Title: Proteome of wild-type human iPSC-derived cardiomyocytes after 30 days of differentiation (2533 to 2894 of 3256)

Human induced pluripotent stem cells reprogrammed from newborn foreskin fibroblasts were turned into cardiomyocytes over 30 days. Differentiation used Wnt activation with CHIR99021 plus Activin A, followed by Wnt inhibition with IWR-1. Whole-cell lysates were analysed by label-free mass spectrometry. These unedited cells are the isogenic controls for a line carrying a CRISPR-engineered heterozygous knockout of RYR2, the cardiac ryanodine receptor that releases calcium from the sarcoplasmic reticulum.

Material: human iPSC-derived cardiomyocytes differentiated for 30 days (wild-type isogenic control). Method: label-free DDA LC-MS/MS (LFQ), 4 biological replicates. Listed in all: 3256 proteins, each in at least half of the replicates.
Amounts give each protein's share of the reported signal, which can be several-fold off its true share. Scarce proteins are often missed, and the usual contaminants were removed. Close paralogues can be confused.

gene_name,protein_id,share (ppm)
TTC19,Q6DKK2,9.5
UROD,P06132,9.5
TWF2,Q6IBS0,9.4
BMS1,Q14692,9.4
MAT2B,Q9NZL9,9.4
HPRT1,P00492,9.4
RTF1,Q92541,9.4
TOM1L2,Q6ZVM7,9.4
TGOLN2,O43493,9.4
UBA6,A0AVT1,9.4
PPIG,Q13427,9.4
RRP8,O43159,9.4
VAC14,Q08AM6,9.3
GTF3C4,Q9UKN8,9.3
ZMYM2,Q9UBW7,9.3
ADK,P55263,9.3
RBM17,Q96I25,9.3
MAP1S,Q66K74,9.3
VLDLR,P98155,9.2
MRPL34,Q9BQ48,9.2
NPC1,O15118,9.2
GAPVD1,Q14C86,9.2
BST2,Q10589,9.2
VRK1,Q99986,9.1
GPR107,Q5VW38,9.1
PSPH,P78330,9.1
DCUN1D1,Q96GG9,9.1
POLR2D,O15514,9.1
RFC2,P35250,9
PPP1R14C,Q8TAE6,9
FAM120A,Q9NZB2,9
TIMM21,Q9BVV7,9
NUDT16L1,Q9BRJ7,9
TMLHE,Q9NVH6,9
VAMP7,P51809,8.9
UBE4B,O95155,8.9
NUP58,Q9BVL2,8.9
COPS7A,Q9UBW8,8.9
CD2BP2,O95400,8.9
CTCF,P49711,8.8
RABL6,Q3YEC7,8.8
EXOC3,O60645,8.8
SEC16A,O15027,8.8
ALDH1A1,P00352,8.8
WDR36,Q8NI36,8.8
MPHOSPH10,O00566,8.8
ENO2,P09104,8.8
ELOVL1,Q9BW60,8.8
RAB34,Q9BZG1,8.8
TRIM24,O15164,8.8
MCFD2,Q8NI22,8.7
RAMAC,Q9BTL3,8.7
NOP9,Q86U38,8.7
TMEM209,Q96SK2,8.7
SIRT5,Q9NXA8,8.6
TIA1,P31483,8.6
MAP2K2,P36507,8.6
VIRMA,Q69YN4,8.6
PALS1,Q8N3R9,8.6
SNX1,Q13596,8.6
ERGIC3,Q9Y282,8.5
PPP3R1,P63098,8.4
HAPLN1,P10915,8.4
PLPBP,O94903,8.4
H6PD,O95479,8.4
SIPA1L1,O43166,8.3
PNPLA6,Q8IY17,8.3
IDE,P14735,8.3
CHMP5,Q9NZZ3,8.3
PROS1,P07225,8.2
TBCD,Q9BTW9,8.2
RFC5,P40937,8.2
CLIC5,Q9NZA1,8.2
LRRC40,Q9H9A6,8.1
GSTZ1,O43708,8.1
EML4,Q9HC35,8.1
ATPAF1,Q5TC12,8.1
FASTKD2,Q9NYY8,8.1
PRSS35,Q8N3Z0,8.1
RFC3,P40938,8.1
NT5C,Q8TCD5,8.1
FAM98A,Q8NCA5,8.1
CRTAP,O75718,8.1
ABHD12,Q8N2K0,8
PGM2,Q96G03,8
CARS2,Q9HA77,8
KYAT3,Q6YP21,8
NAGLU,P54802,8
TAP1,Q03518,8
G6PD,P11413,8
ACO1,P21399,7.9
WASL,O00401,7.9
COQ3,Q9NZJ6,7.9
GOLPH3,Q9H4A6,7.9
COG2,Q14746,7.8
DHX16,O60231,7.8
PTPRK,Q15262,7.8
OGT,O15294,7.8
ABCD1,P33897,7.8
SMAD2,Q15796,7.8
ERCC3,P19447,7.8
ARIH1,Q9Y4X5,7.8
RPRD2,Q5VT52,7.8
PRPS1/PRPS1L1,P60891,7.8
FASTKD5,Q7L8L6,7.8
NUBP2,Q9Y5Y2,7.7
LARP4,Q71RC2,7.7
UCHL5,Q9Y5K5,7.7
NDUFAF7,Q7L592,7.7
DGAT1,O75907,7.7
FLAD1,Q8NFF5,7.6
CPSF4,O95639,7.6
CAMK2G,Q13555,7.6
TEX2,Q8IWB9,7.6
P3H1,Q32P28,7.6
SAR1B,Q9Y6B6,7.6
GON7,Q9BXV9,7.6
DNAJB2,P25686,7.6
CPS1,P31327,7.6
LIMA1,Q9UHB6,7.5
EHD3,Q9NZN3,7.5
OCIAD2,Q56VL3,7.5
SDF2L1,Q9HCN8,7.5
PPP1R10,Q96QC0,7.5
ZMYM4,Q5VZL5,7.5
INTS2,Q9H0H0,7.5
QRICH1,Q2TAL8,7.5
GIT2,Q14161,7.4
SPTLC2,O15270,7.4
RETREG3,Q86VR2,7.4
FOXRED1,Q96CU9,7.4
LYRM7,Q5U5X0,7.4
MAP2K1,Q02750,7.4
SGSH,P51688,7.4
DTNA,Q9Y4J8,7.4
INTS14,Q96SY0,7.4
PRORP,O15091,7.3
RBMXL1,Q96E39,7.3
ERAL1,O75616,7.3
TANC1,Q9C0D5,7.3
GOLGA5,Q8TBA6,7.3
LARP4B,Q92615,7.3
SEC24B,O95487,7.3
PRPSAP2,O60256,7.2
C12orf57,Q99622,7.2
PDXDC1,Q6P996,7.2
EXOSC7,Q15024,7.2
MALSU1,Q96EH3,7.2
ZNF622,Q969S3,7.1
CDK2AP1,O14519,7.1
DDX52,Q9Y2R4,7.1
RAB31,Q13636,7.1
MPI,P34949,7.1
SPEG,Q15772,7.1
GTF3C5,Q9Y5Q8,7
CSTF2T,Q9H0L4,7
PCID2,Q5JVF3,7
FSTL1,Q12841,7
RIF1,Q5UIP0,7
FAHD2B,Q6P2I3,7
WARS2,Q9UGM6,7
MRPL32,Q9BYC8,7
LSM5,Q9Y4Y9,6.9
MAPK14,Q16539,6.9
CRELD1,Q96HD1,6.9
RRAGA/RRAGB,Q7L523,6.9
NIPBL,Q6KC79,6.9
SERPINB9,P50453,6.9
COQ6,Q9Y2Z9,6.9
DNAJB4,Q9UDY4,6.8
AGRN,O00468,6.8
PLIN2,Q99541,6.8
TMEM163,Q8TC26,6.8
USE1,Q9NZ43,6.8
GID8,Q9NWU2,6.8
FAM169A,Q9Y6X4,6.8
ZSCAN18,Q8TBC5,6.8
FRMD3,A2A2Y4,6.8
SCAF11,Q99590,6.8
TRMT112,Q9UI30,6.7
PRPF38B,Q5VTL8,6.7
TNPO2,O14787,6.7
COL2A1,P02458,6.7
XPOT,O43592,6.7
KIF2A,O00139,6.7
DYNC1LI2,O43237,6.7
ECHDC1,Q9NTX5,6.7
SCFD2,Q8WU76,6.7
ACSF3,Q4G176,6.7
ITM2B,Q9Y287,6.7
DHRS1,Q96LJ7,6.6
SRPK2,P78362,6.6
MAN1B1,Q9UKM7,6.6
RBM5,P52756,6.6
GALK1,P51570,6.6
SEL1L,Q9UBV2,6.6
DERL2,Q9GZP9,6.6
GTPBP6,O43824,6.6
PCNP,Q8WW12,6.5
OGFR,Q9NZT2,6.5
NHLRC3,Q5JS37,6.5
ANKFY1,Q9P2R3,6.5
TP53RK,Q96S44,6.5
PI4K2A,Q9BTU6,6.5
RCN3,Q96D15,6.5
GNA13,Q14344,6.5
FNDC3B,Q53EP0,6.5
LMF2,Q9BU23,6.5
HMGCL,P35914,6.4
ME1,P48163,6.4
GATB,O75879,6.4
MAP7D1,Q3KQU3,6.4
PROB1,E7EW31,6.4
SERPINE1,P05121,6.4
LAMA4,Q16363,6.3
PDXK,O00764,6.3
ERBIN,Q96RT1,6.3
POGLUT3,Q7Z4H8,6.3
PPP5C,P53041,6.3
CRNKL1,Q9BZJ0,6.2
TMEM87A,Q8NBN3,6.2
USP10,Q14694,6.2
PPP2R5A,Q15172,6.2
TNPO3,Q9Y5L0,6.1
SMPD4,Q9NXE4,6.1
FOXP1,Q9H334,6.1
ZC3HC1,Q86WB0,6.1
BNIP1,Q12981,6.1
USP13,Q92995,6
BYSL,Q13895,6
ELOA,Q14241,6
PPME1,Q9Y570,6
VANGL1,Q8TAA9,6
WDR37,Q9Y2I8,6
C8orf82,Q6P1X6,6
POP1,Q99575,6
PDLIM4,P50479,6
VPS18,Q9P253,6
PDE12,Q6L8Q7,6
ATF7IP,Q6VMQ6,5.9
VPS45,Q9NRW7,5.9
AKR7A2,O43488,5.9
POLR1A,O95602,5.9
COMMD1,Q8N668,5.9
GTF2H4,Q92759,5.9
ARHGEF2,Q92974,5.9
STAU2,Q9NUL3,5.9
DCAF7,P61962,5.8
INTS4,Q96HW7,5.8
SH3GLB2,Q9NR46,5.8
NAPRT,Q6XQN6,5.8
DIDO1,Q9BTC0,5.8
PALS2,Q9NZW5,5.8
PPIE,Q9UNP9,5.8
SMARCA2,P51531,5.8
GOPC,Q9HD26,5.7
STAT4,Q14765,5.7
CPQ,Q9Y646,5.7
TES,Q9UGI8,5.7
COMMD3,Q9UBI1,5.7
NDC1,Q9BTX1,5.7
DAPK3,O43293,5.7
GGA2,Q9UJY4,5.7
PHF10,Q8WUB8,5.7
CSNK1D,P48730,5.6
TP53I3,Q53FA7,5.6
NTPCR,Q9BSD7,5.6
HMG20A,Q9NP66,5.6
PDIA5,Q14554,5.6
MMS19,Q96T76,5.6
OGA,O60502,5.6
EMG1,Q92979,5.6
MANBAL,Q9NQG1,5.6
NELFCD,Q8IXH7,5.5
TRMT1,Q9NXH9,5.5
CAB39,Q9Y376,5.5
MRS2,Q9HD23,5.5
GTF3C3,Q9Y5Q9,5.5
IRGQ,Q8WZA9,5.5
PMVK,Q15126,5.5
METTL3,Q86U44,5.5
TOX4,O94842,5.5
CRK,P46108,5.4
EXD2,Q9NVH0,5.4
PGM3,O95394,5.4
FADS1,O60427,5.4
HMGCS1,Q01581,5.4
KRR1,Q13601,5.3
ERLEC1,Q96DZ1,5.3
RAB12,Q6IQ22,5.3
TMEM161A,Q9NX61,5.3
DNAJC9,Q8WXX5,5.3
UBE2G1,P62253,5.3
EXOC5,O00471,5.3
SNX9,Q9Y5X1,5.3
POLR1G,O15446,5.3
AFAP1,Q8N556,5.3
INPPL1,O15357,5.3
DMAP1,Q9NPF5,5.3
CHPF,Q8IZ52,5.2
IPO4,Q8TEX9,5.2
STUB1,Q9UNE7,5.2
LOXL2,Q9Y4K0,5.2
ASCC2,Q9H1I8,5.2
MDN1,Q9NU22,5.2
PANK4,Q9NVE7,5.1
ZMYM3,Q14202,5.1
PWP2,Q15269,5.1
WDR3,Q9UNX4,5.1
TMEM120A,Q9BXJ8,5
TRIM25,Q14258,5
INTS12,Q96CB8,5
SLC39A14,Q15043,5
SURF6,O75683,5
EMC4,Q5J8M3,5
SPATA20,Q8TB22,4.9
CAMLG,P49069,4.9
CDC23,Q9UJX2,4.9
EFL1,Q7Z2Z2,4.9
UTP18,Q9Y5J1,4.9
TMOD3,Q9NYL9,4.9
TTLL12,Q14166,4.9
TMA16,Q96EY4,4.9
ACSS3,Q9H6R3,4.8
RINT1,Q6NUQ1,4.8
BPNT1,O95861,4.8
RTN2,O75298,4.8
CERS2,Q96G23,4.8
GALE,Q14376,4.8
ALG1,Q9BT22,4.8
GGA1,Q9UJY5,4.7
ANXA4,P09525,4.7
AGA,P20933,4.7
RAB3D,O95716,4.7
SLC30A5,Q8TAD4,4.7
THOC6,Q86W42,4.7
FAM114A2,Q9NRY5,4.7
ASCC3,Q8N3C0,4.7
POU2F1,P14859,4.6
CCNL1,Q9UK58,4.6
STAG1,Q8WVM7,4.6
MICAL2,O94851,4.6
UBE4A,Q14139,4.6
GTPBP1,O00178,4.6
SHROOM3,Q8TF72,4.6
MPDZ,O75970,4.5
METTL15,A6NJ78,4.5
SNX12,Q9UMY4,4.5
MTARC2,Q969Z3,4.5
RAB11FIP1,Q6WKZ4,4.5
PODXL,O00592,4.5
FNDC3A,Q9Y2H6,4.4
IAH1,Q2TAA2,4.4
RILPL1,Q5EBL4,4.4
LCLAT1,Q6UWP7,4.4
CAVIN4,Q5BKX8,4.4
DCP1A,Q9NPI6,4.4
EDNRA,P25101,4.4
PAPOLA,P51003,4.4
RETREG2,Q8NC44,4.4
DVL2,O14641,4.3
CYP2J2,P51589,4.3